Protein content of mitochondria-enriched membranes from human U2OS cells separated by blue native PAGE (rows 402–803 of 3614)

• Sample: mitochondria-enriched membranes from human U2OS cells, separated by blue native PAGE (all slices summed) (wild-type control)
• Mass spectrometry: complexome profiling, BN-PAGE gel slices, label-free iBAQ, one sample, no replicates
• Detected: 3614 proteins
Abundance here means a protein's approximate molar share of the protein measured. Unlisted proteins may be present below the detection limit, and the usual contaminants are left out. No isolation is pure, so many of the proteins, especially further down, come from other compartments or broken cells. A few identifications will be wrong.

402. MRPS16 [Q9Y3D3] [0.044%, annotated in: mitochondrion]
403. HSPA1B/HSPA1A [P0DMV9] [0.043%, annotated in: cytoplasm and cytoskeleton]
404. AGPS [O00116] [0.043%, annotated in: peroxisome]
405. GFM1 [Q96RP9] [0.043%, annotated in: mitochondrion]
406. RPS18 [P62269] [0.043%, annotated in: cytoplasm]
407. DAD1 [P61803] [0.043%, annotated in: endoplasmic reticulum]
408. LONP1 [P36776] [0.043%, annotated in: mitochondrion]
409. BCL2L13 [Q9BXK5] [0.043%, annotated in: mitochondrion and nucleus]
410. PPIF [P30405] [0.043%, annotated in: mitochondrion]
411. KDELR2 [P33947] [0.042%, annotated in: endoplasmic reticulum and Golgi]
412. NDUFB8 [O95169] [0.042%, annotated in: mitochondrion]
413. HNRNPU [Q00839] [0.042%, annotated in: nucleus and chromosome]
414. TIMM44 [O43615] [0.042%, annotated in: mitochondrion]
415. MRPL40 [Q9NQ50] [0.042%, annotated in: mitochondrion]
416. IDH3B [O43837] [0.042%, annotated in: mitochondrion]
417. MTX2 [O75431] [0.042%, annotated in: mitochondrion]
418. NAP1L1 [P55209] [0.042%, annotated in: nucleus and melanosome]
419. STMN1 [P16949] [0.041%, annotated in: cytoplasm and cytoskeleton]
420. ACADSB [P45954] [0.041%, annotated in: mitochondrion]
421. CRTAP [O75718] [0.041%, annotated in: secreted and extracellular space]
422. KTN1 [Q86UP2] [0.041%, annotated in: endoplasmic reticulum]
423. RPS12 [P25398] [0.041%, annotated in: cytoplasm and nucleus]
424. SCAMP3 [O14828] [0.04%, annotated in: membrane]
425. SLC25A24 [Q6NUK1] [0.04%, annotated in: mitochondrion]
426. SLC39A14 [Q15043] [0.04%, annotated in: cell membrane and apical cell membrane]
427. CNN2 [Q99439] [0.04%]
428. PABPC1 [P11940] [0.04%, annotated in: cytoplasm and stress granule]
429. GOLT1B [Q9Y3E0] [0.04%, annotated in: Golgi]
430. MRPL13 [Q9BYD1] [0.04%, annotated in: mitochondrion]
431. NDUFS4 [O43181] [0.04%, annotated in: mitochondrion]
432. GNPTG [Q9UJJ9] [0.04%, annotated in: secreted and Golgi]
433. SRPRB [Q9Y5M8] [0.04%, annotated in: endoplasmic reticulum]
434. DYNLRB1 [Q9NP97] [0.04%, annotated in: cytoplasm and cytoskeleton]
435. SLC16A1 [P53985] [0.039%, annotated in: cell membrane and basolateral cell membrane]
436. UBE2L3/UBE2L5 [P68036] [0.039%, annotated in: nucleus and cytoplasm]
437. CTNNB1 [P35222] [0.039%, annotated in: cytoplasm and nucleus]
438. MRPL48 [Q96GC5] [0.039%, annotated in: mitochondrion]
439. EEF1B2 [P24534] [0.039%]
440. SRSF3 [P84103] [0.039%, annotated in: nucleus and cytoplasm]
441. GARS1 [P41250] [0.039%, annotated in: cytoplasm and cell projection]
442. COX5A [P20674] [0.039%, annotated in: mitochondrion]
443. EPHX1 [P07099] [0.038%, annotated in: microsome membrane and endoplasmic reticulum]
444. YWHAQ [P27348] [0.038%, annotated in: cytoplasm]
445. MIX23 [Q4VC31] [0.038%]
446. RAB8A [P61006] [0.038%, annotated in: cell membrane and Golgi]
447. FABP5 [Q01469] [0.038%, annotated in: cytoplasm and nucleus]
448. PLP2 [Q04941] [0.038%, annotated in: membrane]
449. OGDH [Q02218] [0.038%, annotated in: mitochondrion and nucleus]
450. MRPS28 [Q9Y2Q9] [0.038%, annotated in: mitochondrion]
451. CTSA [P10619] [0.038%, annotated in: lysosome]
452. NDUFS5 [O43920] [0.037%, annotated in: mitochondrion]
453. DHRS7 [Q9Y394] [0.037%, annotated in: endoplasmic reticulum]
454. TOMM70 [O94826] [0.037%, annotated in: mitochondrion]
455. RAB22A [Q9UL26] [0.037%, annotated in: endosome membrane and cell membrane]
456. TMEM167A [Q8TBQ9] [0.037%, annotated in: Golgi]
457. CLIC1 [O00299] [0.037%, annotated in: nucleus and cytoplasm]
458. LAMTOR3 [Q9UHA4] [0.037%, annotated in: late endosome membrane]
459. RPS4X [P62701] [0.037%, annotated in: cytoplasm and nucleus]
460. UBE2I [P63279] [0.037%, annotated in: nucleus and cytoplasm]
461. NDUFA12 [Q9UI09] [0.037%, annotated in: mitochondrion]
462. RMDN1 [Q96DB5] [0.037%, annotated in: cytoplasm and cytoskeleton]
463. MRPS9 [P82933] [0.037%, annotated in: mitochondrion]
464. NAXE [Q8NCW5] [0.037%, annotated in: mitochondrion and secreted]
465. MRPS10 [P82664] [0.037%, annotated in: mitochondrion]
466. STX7 [O15400] [0.036%, annotated in: early endosome membrane]
467. TMEM65 [Q6PI78] [0.036%, annotated in: cell membrane and mitochondrion]
468. ATIC [P31939] [0.036%, annotated in: cytoplasm and cytosol]
469. UBE2D2/UBE2D3 [P62837] [0.036%]
470. AGK [Q53H12] [0.036%, annotated in: mitochondrion]
471. SOD1 [P00441] [0.036%, annotated in: cytoplasm and nucleus]
472. RDH11 [Q8TC12] [0.036%, annotated in: endoplasmic reticulum]
473. TSFM [P43897] [0.036%, annotated in: mitochondrion]
474. GNAS [Q5JWF2] [0.036%, annotated in: cell membrane and apical cell membrane]
475. RPS26/RPS26P11 [P62854] [0.036%, annotated in: cytoplasm and cytosol]
476. MRPL27 [Q9P0M9] [0.036%, annotated in: mitochondrion]
477. RPS14 [P62263] [0.036%, annotated in: cytoplasm and nucleus]
478. MYO1C [O00159] [0.036%, annotated in: cytoplasm and nucleus]
479. LMAN1 [P49257] [0.036%, annotated in: endoplasmic reticulum and Golgi]
480. PTRH2 [Q9Y3E5] [0.036%, annotated in: mitochondrion]
481. MYH10 [P35580] [0.036%, annotated in: cell projection and lamellipodium]
482. KPNB1 [Q14974] [0.036%, annotated in: cytoplasm and nucleus]
483. HTRA2 [O43464] [0.035%, annotated in: mitochondrion and endoplasmic reticulum]
484. ARPC2 [O15144] [0.035%, annotated in: cytoplasm and cytoskeleton]
485. CD47 [Q08722] [0.035%, annotated in: cell membrane]
486. MRPL44 [Q9H9J2] [0.035%, annotated in: mitochondrion]
487. GDI2 [P50395] [0.035%, annotated in: cytoplasm and membrane]
488. GNA11 [P29992] [0.035%, annotated in: cell membrane and cytoplasm]
489. TOMM5 [Q8N4H5] [0.035%, annotated in: mitochondrion]
490. LAMTOR2 [Q9Y2Q5] [0.035%, annotated in: late endosome membrane and lysosome]
491. PMPCA [Q10713] [0.035%, annotated in: mitochondrion]
492. MTHFD1 [P11586] [0.035%, annotated in: cytoplasm]
493. IVD [P26440] [0.035%, annotated in: mitochondrion]
494. GADD45GIP1 [Q8TAE8] [0.035%, annotated in: mitochondrion and nucleus]
495. PSMA7 [O14818] [0.034%, annotated in: cytoplasm and nucleus]
496. MRPL28 [Q13084] [0.034%, annotated in: mitochondrion]
497. PCBP2 [Q15366] [0.034%, annotated in: nucleus and cytoplasm]
498. PDPR [Q8NCN5] [0.034%, annotated in: mitochondrion]
499. MRPL37 [Q9BZE1] [0.034%, annotated in: mitochondrion]
500. CDH2 [P19022] [0.034%, annotated in: cell membrane and sarcolemma]
501. TST [Q16762] [0.034%, annotated in: mitochondrion]
502. SYNCRIP [O60506] [0.034%, annotated in: cytoplasm and microsome]
503. TSN [Q15631] [0.034%, annotated in: cytoplasm and nucleus]
504. MRPL33 [O75394] [0.034%, annotated in: mitochondrion]
505. GNS [P15586] [0.034%, annotated in: lysosome]
506. ATP2A2 [P16615] [0.033%, annotated in: endoplasmic reticulum and sarcoplasmic reticulum membrane]
507. RAB14 [P61106] [0.033%, annotated in: recycling endosome and early endosome membrane]
508. SCP2 [P22307] [0.033%, annotated in: peroxisome and cytoplasm]
509. RALB [P11234] [0.033%, annotated in: cell membrane and midbody]
510. TBRG4 [Q969Z0] [0.033%, annotated in: mitochondrion]
511. MRPS25 [P82663] [0.033%, annotated in: mitochondrion]
512. PNPT1 [Q8TCS8] [0.033%, annotated in: cytoplasm and mitochondrion]
513. MRPL38 [Q96DV4] [0.033%, annotated in: mitochondrion]
514. CPT2 [P23786] [0.033%, annotated in: mitochondrion]
515. SCRIB [Q14160] [0.033%, annotated in: cell membrane and cell junction]
516. CISD1 [Q9NZ45] [0.033%, annotated in: mitochondrion]
517. STRAP [Q9Y3F4] [0.033%, annotated in: cytoplasm and nucleus]
518. TM9SF4 [Q92544] [0.033%, annotated in: membrane and Golgi]
519. NME2 [P22392] [0.033%, annotated in: cytoplasm and cell projection]
520. GGH [Q92820] [0.032%, annotated in: secreted and extracellular space]
521. M6PR [P20645] [0.032%, annotated in: lysosome]
522. CTSZ [Q9UBR2] [0.032%, annotated in: lysosome]
523. CNN3 [Q15417] [0.032%]
524. CALU [O43852] [0.032%, annotated in: endoplasmic reticulum and Golgi]
525. RBBP4 [Q09028] [0.032%, annotated in: nucleus and chromosome]
526. ACTR2 [P61160] [0.032%, annotated in: cytoplasm and cytoskeleton]
527. MRPL19 [P49406] [0.032%, annotated in: mitochondrion]
528. UGP2 [Q16851] [0.032%, annotated in: cytoplasm]
529. NPC2 [P61916] [0.032%, annotated in: secreted and endoplasmic reticulum]
530. SLC30A1 [Q9Y6M5] [0.032%, annotated in: cell membrane and basolateral cell membrane]
531. ARG2 [P78540] [0.032%, annotated in: mitochondrion]
532. STOM [P27105] [0.032%, annotated in: cell membrane and cytoplasm]
533. MRPL21 [Q7Z2W9] [0.032%, annotated in: mitochondrion]
534. MRPS14 [O60783] [0.031%, annotated in: mitochondrion]
535. MRPL11 [Q9Y3B7] [0.031%, annotated in: mitochondrion]
536. TOMM34 [Q15785] [0.031%, annotated in: cytoplasm and mitochondrion]
537. NDUFA3 [O95167] [0.031%, annotated in: mitochondrion]
538. NCSTN [Q92542] [0.031%, annotated in: membrane and cytoplasmic vesicle membrane]
539. IMPDH2 [P12268] [0.031%, annotated in: cytoplasm and nucleus]
540. NIPSNAP3A [Q9UFN0] [0.031%, annotated in: cytoplasm and cytosol]
541. PGRMC2 [O15173] [0.031%, annotated in: membrane and nucleus]
542. HSPA4 [P34932] [0.031%, annotated in: cytoplasm]
543. GAA [P10253] [0.031%, annotated in: lysosome]
544. DHRS4 [Q9BTZ2] [0.031%, annotated in: peroxisome and nucleus]
545. MYADM [Q96S97] [0.031%, annotated in: membrane]
546. ARMC10 [Q8N2F6] [0.031%, annotated in: endoplasmic reticulum and mitochondrion]
547. STEAP3 [Q658P3] [0.031%, annotated in: endosome membrane]
548. VAPB [O95292] [0.031%, annotated in: endoplasmic reticulum]
549. MRPL50 [Q8N5N7] [0.031%, annotated in: mitochondrion]
550. OPA1 [O60313] [0.031%, annotated in: mitochondrion]
551. ACTR3 [P61158] [0.031%, annotated in: cytoplasm and cytoskeleton]
552. HMGB1/HMGB1P1 [P09429] [0.031%, annotated in: nucleus and chromosome]
553. WDR1 [O75083] [0.031%, annotated in: cytoplasm and cytoskeleton]
554. ACADS [P16219] [0.03%, annotated in: mitochondrion]
555. PSMB3 [P49720] [0.03%, annotated in: cytoplasm and nucleus]
556. LGALS1 [P09382] [0.03%, annotated in: secreted and extracellular space]
557. RTN3 [O95197] [0.03%, annotated in: endoplasmic reticulum and Golgi]
558. PSMA5 [P28066] [0.03%, annotated in: cytoplasm and nucleus]
559. SLC25A12 [O75746] [0.03%, annotated in: mitochondrion]
560. MTFP1 [Q9UDX5] [0.03%, annotated in: mitochondrion]
561. ATP5PF [P18859] [0.03%, annotated in: mitochondrion]
562. CTNND1 [O60716] [0.03%, annotated in: cell junction and adherens junction]
563. LIN7C [Q9NUP9] [0.03%, annotated in: cell membrane and basolateral cell membrane]
564. CLPP [Q16740] [0.03%, annotated in: mitochondrion]
565. UBA1 [P22314] [0.03%, annotated in: cytoplasm and mitochondrion]
566. TPM3 [P06753] [0.03%, annotated in: cytoplasm and cytoskeleton]
567. PCK2 [Q16822] [0.03%, annotated in: mitochondrion]
568. DPM1 [O60762] [0.03%, annotated in: endoplasmic reticulum]
569. NIPSNAP2 [O75323] [0.03%, annotated in: mitochondrion]
570. P4HA2 [O15460] [0.029%, annotated in: endoplasmic reticulum]
571. PPP2R1A [P30153] [0.029%, annotated in: cytoplasm and nucleus]
572. IER3IP1 [Q9Y5U9] [0.029%, annotated in: endoplasmic reticulum]
573. MRPL23 [Q16540] [0.029%, annotated in: mitochondrion]
574. NDUFB1 [O75438] [0.029%, annotated in: mitochondrion]
575. RAB21 [Q9UL25] [0.029%, annotated in: endoplasmic reticulum and Golgi]
576. MDH1 [P40925] [0.029%, annotated in: cytoplasm and cytosol]
577. CHP1 [Q99653] [0.029%, annotated in: nucleus and cytoplasm]
578. RPL22 [P35268] [0.029%, annotated in: cytoplasm]
579. KARS1 [Q15046] [0.029%, annotated in: cytoplasm and cytosol]
580. FASN [P49327] [0.029%, annotated in: cytoplasm and melanosome]
581. EIF4B [P23588] [0.029%]
582. ACTR1A [P61163] [0.029%, annotated in: cytoplasm and cytoskeleton]
583. PARK7 [Q99497] [0.029%, annotated in: cell membrane and cytoplasm]
584. MCCC2 [Q9HCC0] [0.029%, annotated in: mitochondrion]
585. HIBCH [Q6NVY1] [0.029%, annotated in: mitochondrion]
586. APOO [Q9BUR5] [0.028%, annotated in: mitochondrion and secreted]
587. GBA1 [P04062] [0.028%, annotated in: lysosome]
588. PODXL [O00592] [0.028%, annotated in: apical cell membrane and cell projection]
589. RHOG [P84095] [0.028%, annotated in: cell membrane]
590. TICAM2/TMED7 [Q86XR7] [0.028%, annotated in: cytoplasm and Golgi]
591. MRPS35 [P82673] [0.028%, annotated in: mitochondrion]
592. CYRIB [Q9NUQ9] [0.028%, annotated in: membrane and mitochondrion]
593. RPS23 [P62266] [0.028%, annotated in: cytoplasm and cytosol]
594. NDUFC2 [O95298] [0.028%, annotated in: mitochondrion]
595. CDK1 [P06493] [0.028%, annotated in: nucleus and cytoplasm]
596. FSCN1 [Q16658] [0.028%, annotated in: cytoplasm and cytosol]
597. POR [P16435] [0.028%, annotated in: endoplasmic reticulum]
598. TPT1 [P13693] [0.028%, annotated in: cytoplasm]
599. EPB41L3 [Q9Y2J2] [0.028%, annotated in: cytoplasm and cytoskeleton]
600. FAM162A [Q96A26] [0.028%, annotated in: mitochondrion]
601. HMGCL [P35914] [0.028%, annotated in: mitochondrion and peroxisome]
602. HNRNPH1 [P31943] [0.028%, annotated in: nucleus and nucleoplasm]
603. DERL1 [Q9BUN8] [0.028%, annotated in: endoplasmic reticulum]
604. MPST [P25325] [0.028%, annotated in: cytoplasm and mitochondrion]
605. ACSL3 [O95573] [0.028%, annotated in: mitochondrion and peroxisome]
606. PDHA1 [P08559] [0.027%, annotated in: mitochondrion]
607. NCL [P19338] [0.027%, annotated in: nucleus and nucleolus]
608. TUBB2B [Q9BVA1] [0.027%, annotated in: cytoplasm and cytoskeleton]
609. PC [P11498] [0.027%, annotated in: mitochondrion]
610. LAMTOR4 [Q0VGL1] [0.027%, annotated in: lysosome]
611. MBOAT7 [Q96N66] [0.027%, annotated in: endoplasmic reticulum]
612. NSDHL [Q15738] [0.027%, annotated in: endoplasmic reticulum and lipid droplet]
613. NDUFB5 [O43674] [0.027%, annotated in: mitochondrion]
614. DDX6 [P26196] [0.027%, annotated in: cytoplasm and p-body]
615. STX3 [Q13277] [0.027%, annotated in: apical cell membrane and nucleus]
616. HEBP1 [Q9NRV9] [0.027%, annotated in: cytoplasm]
617. RPS6 [P62753] [0.027%, annotated in: cytoplasm and nucleus]
618. PSMA4 [P25789] [0.027%, annotated in: cytoplasm and nucleus]
619. MRPL39 [Q9NYK5] [0.027%, annotated in: mitochondrion]
620. STT3A [P46977] [0.027%, annotated in: endoplasmic reticulum]
621. FKBP10 [Q96AY3] [0.027%, annotated in: endoplasmic reticulum]
622. UGGT1 [Q9NYU2] [0.027%, annotated in: endoplasmic reticulum]
623. H2AC11/H2AC12/H2AC14/… [P0C0S8] [0.027%, annotated in: nucleus and chromosome]
624. KDELR1 [P24390] [0.027%, annotated in: Golgi and cytoplasmic vesicle]
625. MTX1 [Q13505] [0.027%, annotated in: membrane and mitochondrion]
626. PTCD3 [Q96EY7] [0.027%, annotated in: mitochondrion]
627. SEC11A [P67812] [0.026%, annotated in: endoplasmic reticulum]
628. SELENOI [Q9C0D9] [0.026%, annotated in: endoplasmic reticulum]
629. SAMM50 [Q9Y512] [0.026%, annotated in: mitochondrion and cytoplasm]
630. MRPS33 [Q9Y291] [0.026%, annotated in: mitochondrion]
631. ARPC3 [O15145] [0.026%, annotated in: cytoplasm and cytoskeleton]
632. MARCHF5 [Q9NX47] [0.026%, annotated in: mitochondrion and endoplasmic reticulum]
633. HEXA [P06865] [0.026%, annotated in: lysosome]
634. RAP2C [Q9Y3L5] [0.026%, annotated in: cytoplasm and recycling endosome membrane]
635. MRPL32 [Q9BYC8] [0.026%, annotated in: mitochondrion]
636. VAPA [Q9P0L0] [0.026%, annotated in: endoplasmic reticulum and cell membrane]
637. FAM136A [Q96C01] [0.026%]
638. LPCAT3 [Q6P1A2] [0.026%, annotated in: endoplasmic reticulum]
639. TRMT10C [Q7L0Y3] [0.026%, annotated in: mitochondrion]
640. HSDL1 [Q3SXM5] [0.025%, annotated in: mitochondrion]
641. PRDX6 [P30041] [0.025%, annotated in: cytoplasm and lysosome]
642. COX7A2L [O14548] [0.025%, annotated in: mitochondrion]
643. CADM4 [Q8NFZ8] [0.025%, annotated in: membrane]
644. H2BC13/H2BC12L/H2BC5/… [Q99880] [0.025%, annotated in: nucleus and chromosome]
645. MRPL14 [Q6P1L8] [0.025%, annotated in: mitochondrion]
646. HMOX2 [P30519] [0.025%, annotated in: microsome membrane and endoplasmic reticulum]
647. PANX1 [Q96RD7] [0.025%, annotated in: cell membrane and endoplasmic reticulum]
648. CD276 [Q5ZPR3] [0.025%, annotated in: membrane]
649. NTM [Q9P121] [0.025%, annotated in: cell membrane]
650. DYNC1LI1 [Q9Y6G9] [0.025%, annotated in: cytoplasm and chromosome]
651. HADH [Q16836] [0.025%, annotated in: mitochondrion]
652. RPS3A [P61247] [0.025%, annotated in: cytoplasm and nucleus]
653. HNRNPA2B1 [P22626] [0.025%, annotated in: nucleus and nucleoplasm]
654. CAT [P04040] [0.025%, annotated in: peroxisome]
655. FERMT2 [Q96AC1] [0.025%, annotated in: cytoplasm and cell cortex]
656. RRAS [P10301] [0.024%, annotated in: cell membrane]
657. IFITM3/IFITM1/IFITM2 [Q01628] [0.024%, annotated in: cell membrane and late endosome membrane]
658. IDH2 [P48735] [0.024%, annotated in: mitochondrion]
659. TMEM14C [Q9P0S9] [0.024%, annotated in: mitochondrion]
660. MRPL9 [Q9BYD2] [0.024%, annotated in: mitochondrion]
661. LBR [Q14739] [0.024%, annotated in: nucleus and endoplasmic reticulum]
662. HEXB [P07686] [0.024%, annotated in: lysosome and cytoplasmic vesicle]
663. WDR45B [Q5MNZ6] [0.024%, annotated in: preautophagosomal structure and lysosome]
664. STXBP2 [Q15833] [0.024%]
665. MRPL58 [Q14197] [0.024%, annotated in: mitochondrion]
666. HM13 [Q8TCT9] [0.024%, annotated in: endoplasmic reticulum and membrane]
667. LMAN2 [Q12907] [0.024%, annotated in: endoplasmic reticulum and Golgi]
668. MANF [P55145] [0.024%, annotated in: secreted and endoplasmic reticulum]
669. PLOD2 [O00469] [0.024%, annotated in: rough endoplasmic reticulum membrane]
670. DTYMK [P23919] [0.023%]
671. RPL5 [P46777] [0.023%, annotated in: cytoplasm and nucleus]
672. ADSL [P30566] [0.023%]
673. SRP14 [P37108] [0.023%, annotated in: cytoplasm]
674. EEF1A2 [Q05639] [0.023%, annotated in: endoplasmic reticulum]
675. FUS [P35637] [0.023%, annotated in: nucleus]
676. DARS2 [Q6PI48] [0.023%, annotated in: mitochondrion]
677. CLTA [P09496] [0.023%, annotated in: cytoplasmic vesicle membrane and membrane]
678. FEN1 [P39748] [0.023%, annotated in: nucleus and nucleolus]
679. FAF2 [Q96CS3] [0.023%, annotated in: cytoplasm and lipid droplet]
680. PDZD11 [Q5EBL8] [0.023%, annotated in: secreted and cytoplasm]
681. RAB1A [P62820] [0.023%, annotated in: Golgi and endoplasmic reticulum]
682. MCU [Q8NE86] [0.023%, annotated in: mitochondrion]
683. VPS35 [Q96QK1] [0.023%, annotated in: cytoplasm and membrane]
684. BCAM [P50895] [0.023%, annotated in: cell membrane]
685. MRPS18B [Q9Y676] [0.023%, annotated in: mitochondrion]
686. RDX [P35241] [0.023%, annotated in: cell membrane and cytoplasm]
687. MRPL20 [Q9BYC9] [0.023%, annotated in: mitochondrion]
688. KDM5B [Q9UGL1] [0.023%, annotated in: nucleus]
689. MYOF [Q9NZM1] [0.023%, annotated in: cell membrane and nucleus]
690. VMA21 [Q3ZAQ7] [0.023%, annotated in: endoplasmic reticulum and cytoplasmic vesicle]
691. ITGA6 [P23229] [0.023%, annotated in: cell membrane]
692. DDX3X [O00571] [0.023%, annotated in: cell membrane and nucleus]
693. CFL2 [Q9Y281] [0.023%, annotated in: nucleus and cytoplasm]
694. LARS2 [Q15031] [0.022%, annotated in: mitochondrion]
695. SLC38A2 [Q96QD8] [0.022%, annotated in: cell membrane]
696. SNRPD1 [P62314] [0.022%, annotated in: cytoplasm and cytosol]
697. TIMM23/TIMM23B [O14925] [0.022%, annotated in: mitochondrion]
698. GRSF1 [Q12849] [0.022%, annotated in: mitochondrion and cytoplasm]
699. ACAA1 [P09110] [0.022%, annotated in: peroxisome]
700. SLC12A2 [P55011] [0.022%, annotated in: basolateral cell membrane]
701. MRPL17 [Q9NRX2] [0.022%, annotated in: mitochondrion]
702. CNP [P09543] [0.022%, annotated in: membrane and melanosome]
703. CAP1 [Q01518] [0.022%, annotated in: cell membrane]
704. DYNLL2 [Q96FJ2] [0.022%, annotated in: cytoplasm and cytoskeleton]
705. TSPAN6 [O43657] [0.022%, annotated in: membrane]
706. FKBP4 [Q02790] [0.022%, annotated in: cytoplasm and cytosol]
707. TUBB6 [Q9BUF5] [0.022%, annotated in: cytoplasm and cytoskeleton]
708. TMBIM1 [Q969X1] [0.022%, annotated in: membrane and lysosome]
709. CISD2 [Q8N5K1] [0.022%, annotated in: endoplasmic reticulum and mitochondrion]
710. CHCHD3 [Q9NX63] [0.022%, annotated in: mitochondrion and cytoplasm]
711. ATP6V0D1 [P61421] [0.022%, annotated in: membrane and lysosome]
712. ATP6V1A [P38606] [0.022%, annotated in: cytoplasm and cytosol]
713. RPS5 [P46782] [0.021%, annotated in: cytoplasm and nucleus]
714. SSR1 [P43307] [0.021%, annotated in: endoplasmic reticulum]
715. ACLY [P53396] [0.021%, annotated in: cytoplasm and cytosol]
716. ABAT [P80404] [0.021%, annotated in: mitochondrion]
717. SMPDL3B [Q92485] [0.021%, annotated in: secreted and cell membrane]
718. XRCC5 [P13010] [0.021%, annotated in: nucleus and nucleolus]
719. EMP3 [P54852] [0.021%, annotated in: membrane]
720. EBP [Q15125] [0.021%, annotated in: endoplasmic reticulum and nucleus]
721. PSMA2 [P25787] [0.021%, annotated in: cytoplasm and nucleus]
722. GLB1 [P16278] [0.021%, annotated in: lysosome and cytoplasm]
723. UBE2N [P61088] [0.021%, annotated in: nucleus and cytoplasm]
724. DYNC1I2 [Q13409] [0.021%, annotated in: cytoplasm and cytoskeleton]
725. NDUFAF4 [Q9P032] [0.021%, annotated in: mitochondrion and membrane]
726. TM9SF2 [Q99805] [0.021%, annotated in: endosome membrane and Golgi]
727. P4HA1 [P13674] [0.021%, annotated in: endoplasmic reticulum]
728. SUCLA2 [Q9P2R7] [0.021%, annotated in: mitochondrion]
729. PDP1 [Q9P0J1] [0.021%, annotated in: mitochondrion]
730. EIF3F [O00303] [0.021%, annotated in: cytoplasm]
731. MAP4 [P27816] [0.021%, annotated in: cytoplasm and cytoskeleton]
732. DCTN2 [Q13561] [0.02%, annotated in: cytoplasm and cytoskeleton]
733. PTBP1 [P26599] [0.02%, annotated in: nucleus]
734. RAB35 [Q15286] [0.02%, annotated in: cell membrane and membrane]
735. KPNA2 [P52292] [0.02%, annotated in: cytoplasm and nucleus]
736. DGUOK [Q16854] [0.02%, annotated in: mitochondrion]
737. HNRNPA1/HNRNPA1L2 [P09651] [0.02%, annotated in: nucleus and cytoplasm]
738. NDUFS7 [O75251] [0.02%, annotated in: mitochondrion]
739. CCDC51 [Q96ER9] [0.02%, annotated in: mitochondrion]
740. ERLIN2 [O94905] [0.02%, annotated in: endoplasmic reticulum]
741. PTPN1 [P18031] [0.02%, annotated in: endoplasmic reticulum]
742. RPLP2 [P05387] [0.02%]
743. RMDN3 [Q96TC7] [0.02%, annotated in: mitochondrion and cytoplasm]
744. SLC25A22 [Q9H936] [0.02%, annotated in: mitochondrion]
745. CERS2 [Q96G23] [0.02%, annotated in: endoplasmic reticulum]
746. AHCY [P23526] [0.02%, annotated in: cytoplasm and melanosome]
747. SLC25A32 [Q9H2D1] [0.02%, annotated in: mitochondrion]
748. MRPL47 [Q9HD33] [0.02%, annotated in: mitochondrion]
749. DHODH [Q02127] [0.02%, annotated in: mitochondrion]
750. NSF [P46459] [0.02%, annotated in: cytoplasm]
751. IPO5 [O00410] [0.02%, annotated in: cytoplasm and nucleus]
752. COX7C [P15954] [0.02%, annotated in: mitochondrion]
753. CORO1C [Q9ULV4] [0.02%, annotated in: cell membrane and cell projection]
754. SLC26A6 [Q9BXS9] [0.02%, annotated in: cell membrane and apical cell membrane]
755. MRPS26 [Q9BYN8] [0.02%, annotated in: mitochondrion]
756. CNDP2 [Q96KP4] [0.019%, annotated in: cytoplasm]
757. FKBP3 [Q00688] [0.019%, annotated in: nucleus]
758. HSD17B4 [P51659] [0.019%, annotated in: peroxisome]
759. DNAJC5 [Q9H3Z4] [0.019%, annotated in: cytoplasm and cytosol]
760. CMTM6 [Q9NX76] [0.019%, annotated in: cell membrane and early endosome membrane]
761. MICOS13 [Q5XKP0] [0.019%, annotated in: mitochondrion]
762. PDE12 [Q6L8Q7] [0.019%, annotated in: mitochondrion]
763. ROCK2 [O75116] [0.019%, annotated in: cytoplasm and cell membrane]
764. S100A16 [Q96FQ6] [0.019%, annotated in: nucleus and nucleolus]
765. GSTK1 [Q9Y2Q3] [0.019%, annotated in: peroxisome]
766. SPCS3 [P61009] [0.019%, annotated in: endoplasmic reticulum]
767. GNA13 [Q14344] [0.019%, annotated in: cell membrane and melanosome]
768. MESD [Q14696] [0.019%, annotated in: endoplasmic reticulum]
769. LYRM4 [Q9HD34] [0.019%, annotated in: mitochondrion and nucleus]
770. COMT [P21964] [0.019%, annotated in: cytoplasm and cell membrane]
771. HNRNPH3 [P31942] [0.019%, annotated in: nucleus]
772. HSD17B12 [Q53GQ0] [0.019%, annotated in: endoplasmic reticulum]
773. EIF1/EIF1B [P41567] [0.019%, annotated in: cytoplasm]
774. ATP6V1G1/ATP6V1G2 [O75348] [0.019%, annotated in: apical cell membrane]
775. TMED2 [Q15363] [0.019%, annotated in: cytoplasmic vesicle membrane and cytoplasmic vesicle]
776. ARSA [P15289] [0.019%, annotated in: endoplasmic reticulum and lysosome]
777. DDX1 [Q92499] [0.018%, annotated in: nucleus and cytoplasm]
778. STIP1 [P31948] [0.018%, annotated in: cytoplasm and nucleus]
779. MRPS6 [P82932] [0.018%, annotated in: mitochondrion]
780. ACOT9 [Q9Y305] [0.018%, annotated in: mitochondrion]
781. TMEM126A [Q9H061] [0.018%, annotated in: mitochondrion]
782. GOLGA7 [Q7Z5G4] [0.018%, annotated in: Golgi]
783. ABCB7 [O75027] [0.018%, annotated in: mitochondrion]
784. ALDH9A1 [P49189] [0.018%, annotated in: cytoplasm and cytosol]
785. CMC2 [Q9NRP2] [0.018%, annotated in: mitochondrion]
786. EIF4G2 [P78344] [0.018%]
787. ACSL4 [O60488] [0.018%, annotated in: mitochondrion and peroxisome]
788. RTRAF [Q9Y224] [0.018%, annotated in: nucleus and cytoplasm]
789. CLPX [O76031] [0.018%, annotated in: mitochondrion]
790. YWHAG [P61981] [0.018%, annotated in: cytoplasm and cytosol]
791. RPL11 [P62913] [0.018%, annotated in: nucleus and nucleolus]
792. GOT1 [P17174] [0.018%, annotated in: cytoplasm]
793. SUMF2 [Q8NBJ7] [0.018%, annotated in: endoplasmic reticulum]
794. BCL2L1 [Q07817] [0.018%, annotated in: mitochondrion and cytoplasmic vesicle]
795. BZW1 [Q7L1Q6] [0.018%]
796. PRAF2 [O60831] [0.018%, annotated in: endosome membrane]
797. MT-CO1 [P00395] [0.018%, annotated in: mitochondrion]
798. SLC25A1 [P53007] [0.018%, annotated in: mitochondrion]
799. MRPL46 [Q9H2W6] [0.018%, annotated in: mitochondrion]
800. NDUFAF2 [Q8N183] [0.018%, annotated in: mitochondrion]
801. GCN1 [Q92616] [0.018%, annotated in: cytoplasm]
802. PRNP [P04156] [0.018%, annotated in: cell membrane and Golgi]
803. PPIC [P45877] [0.018%, annotated in: cytoplasm]